**eno Enolase in Staphylococcus aureus**

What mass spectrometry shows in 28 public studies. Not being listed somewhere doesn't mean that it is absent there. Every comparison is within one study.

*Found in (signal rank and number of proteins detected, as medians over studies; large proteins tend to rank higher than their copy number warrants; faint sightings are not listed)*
cultured cells: #7 of 1300 (22 studies, middle half 3 to 15)

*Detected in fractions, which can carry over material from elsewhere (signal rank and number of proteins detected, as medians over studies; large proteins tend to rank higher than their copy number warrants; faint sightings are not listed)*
cultured cells, insoluble fraction: #2 of 600 (1 study)
cultured cells, cytoplasm: #6 of 730 (1 study)
cultured cells, cell surface: #31 of 560 (3 studies, 9 to 49)
cultured cells, culture medium: #48 of 590 (3 studies, 8 to 55)

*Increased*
A549 cell infection environment vs TSB medium, in ciprofloxacin-resistant Staphylococcus aureus (strain NCTC 8325 background): 1.9× (n=3)
A549 cell infection environment vs TSB medium, in ciprofloxacin-sensitive Staphylococcus aureus (strain NCTC 8325 background): 1.7× (n=3)

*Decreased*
crizotinib (0.5x MIC, 1 h) vs untreated, in S. aureus Newman cultured in TSB: 1.7× (n=3)
crizotinib (0.5x MIC, 2 h) vs untreated, in S. aureus Newman cultured in TSB: 1.7× (n=3)
growth on bovine serum vs growth on BHI, in Staphylococcus aureus JE2 (MRSA) cultures grown on agar: 1.6× (n=5)
growth in milk vs growth on BHI, in Staphylococcus aureus JE2 (MRSA) cultures grown on agar: 6× (n=5)
growth in milk vs growth on bovine serum, in Staphylococcus aureus JE2 (MRSA) cultures grown on agar: 3.6× (n=5)

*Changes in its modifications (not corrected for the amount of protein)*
S29 phosphorylation (Q2G028): acidic pH 5.5 vs pH 7.4, wild type, in Staphylococcus aureus NCTC 8325 cells: 1.8× higher (n=4)
S373 phosphorylation (Q2G028): acidic pH 5.5 vs pH 7.4, wild type, in Staphylococcus aureus NCTC 8325 cells: 2.6× higher (n=4)
T202 phosphorylation (Q2G028): acidic pH 5.5 vs pH 7.4, wild type, in Staphylococcus aureus NCTC 8325 cells: 2.6× higher (n=4)
T376 phosphorylation (Q2G028): acidic pH 5.5 vs pH 7.4, wild type, in Staphylococcus aureus NCTC 8325 cells: 4.1× higher (n=4)